== Plasmodium falciparum PF3D7_1308300 – 40S ribosomal protein S27 ==

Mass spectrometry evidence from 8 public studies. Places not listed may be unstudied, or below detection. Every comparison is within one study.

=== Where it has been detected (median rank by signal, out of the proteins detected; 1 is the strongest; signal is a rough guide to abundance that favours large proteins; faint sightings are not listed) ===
- asexual blood stage (Plasmodium falciparum with Homo sapiens); #190 of 5900 (1 study)
- cultured cells; #320 of 3800 (2 studies, 160 to 480)
- cultured cells (Plasmodium falciparum with Homo sapiens); #580 of 2500 (1 study)
- gametocytes; #1900 of 4300 (1 study)

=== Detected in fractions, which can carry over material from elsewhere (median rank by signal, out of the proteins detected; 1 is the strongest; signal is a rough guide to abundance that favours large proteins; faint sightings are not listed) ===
- gametocytes, 25-35% sucrose fraction; #240 of 1600 (1 study)

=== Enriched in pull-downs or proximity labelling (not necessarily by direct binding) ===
- anti-HA immunoprecipitates from Plasmodium falciparum DiCre clone II3 parasites in human erythrocytes at 16 h post-invasion; PfAP2-P-3HA pull-down vs control pull-down: 2.2-fold (n=3)
- click-chemistry pull-downs of alkylated proteins from Plasmodium falciparum-infected human red blood cells; OZ727 probe (1 h) vs DMSO: 33-fold (n=6)
- anti-HA immunoprecipitates from saponin-lysed Plasmodium falciparum 3D7 schizonts grown in human erythrocytes; HA-tagged CyRPA pull-down vs untagged control, both DSP crosslinked: 4.3-fold (n=3)